Title: IMPDH2 (Inosine-5'-monophosphate dehydrogenase) in Felis catus [A0ABI8ASS7]

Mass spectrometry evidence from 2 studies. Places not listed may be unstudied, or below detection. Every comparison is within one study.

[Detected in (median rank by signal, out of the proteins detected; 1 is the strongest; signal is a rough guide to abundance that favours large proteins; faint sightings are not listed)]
• renal cortex	#1400 of 2600 (1 study)
• renal medulla	#1600 of 2400 (1 study)
• oocytes	#1800 of 3200 (1 study)